CHLP Geranylgeranyl diphosphate reductase, chloroplastic in Oryza sativa

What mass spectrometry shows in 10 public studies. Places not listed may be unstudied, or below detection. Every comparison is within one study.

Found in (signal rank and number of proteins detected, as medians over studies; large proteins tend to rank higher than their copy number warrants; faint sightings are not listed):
  leaf (Oryza sativa with Magnaporthe oryzae) | rank 220 of 2300 (1 study)
  shoot | rank 430 of 4300 (1 study)
  shoot (Oryza sativa with Rhizoctonia solani) | rank 440 of 4300 (1 study)
  seedling | rank 450 of 4200 (1 study)
  leaf | rank 560 of 6200 (7 studies, 46 to 730)

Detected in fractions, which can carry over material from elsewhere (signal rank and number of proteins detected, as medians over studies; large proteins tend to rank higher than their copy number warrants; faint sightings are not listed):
  chloroplasts, membranes | rank 53 of 440 (1 study)
  shoot, extracellular vesicles (Oryza sativa with Rhizoctonia solani) | rank 180 of 3300 (1 study)
  shoot, extracellular vesicles | rank 270 of 3900 (1 study)

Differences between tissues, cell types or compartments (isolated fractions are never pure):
  seed vs leaf [Oryza sativa]: 12x lower (n=3)